**SAOUHSC_01415 VOC domain-containing protein in Staphylococcus aureus [Q2FYM3]**

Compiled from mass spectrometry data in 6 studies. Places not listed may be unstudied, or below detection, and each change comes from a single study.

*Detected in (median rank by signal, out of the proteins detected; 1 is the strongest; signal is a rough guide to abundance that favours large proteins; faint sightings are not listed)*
cultured cells	rank 420 of 1500 (6 studies, 220 to 570)

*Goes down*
ciprofloxacin-resistant vs ciprofloxacin-sensitive strain, both in TSB medium — ciprofloxacin-resistant Staphylococcus aureus (strain NCTC 8325 background) vs ciprofloxacin-sensitive Staphylococcus aureus (strain NCTC 8325 background) — 19x (n=3)
3.13 µM I16 vs DMSO, stationary phase — Staphylococcus aureus NCTC 8325 cultures in stationary growth phase — 1.9x (n=3)

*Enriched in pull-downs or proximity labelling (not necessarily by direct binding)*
ABP4 probe (5 uM) vs DMSO — activity-based probe pull-downs from Staphylococcus aureus cells — 2.7x (n=3)